Title: Oryza sativa Chaperonin (LOC_Os03g04970)

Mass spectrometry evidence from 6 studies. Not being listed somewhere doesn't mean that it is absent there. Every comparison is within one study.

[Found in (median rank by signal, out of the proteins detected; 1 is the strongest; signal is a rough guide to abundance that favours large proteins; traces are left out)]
- anther [no. 80 of 1700 (1 study)]
- leaf [no. 570 of 6200 (3 studies, 110 to 3100)]
- leaf (Oryza sativa with Magnaporthe oryzae) [no. 620 of 2300 (1 study)]
- shoot (Oryza sativa with Rhizoctonia solani) [no. 1200 of 4300 (1 study)]
- shoot [no. 1200 of 4300 (1 study)]
- seedling [no. 1300 of 4200 (1 study)]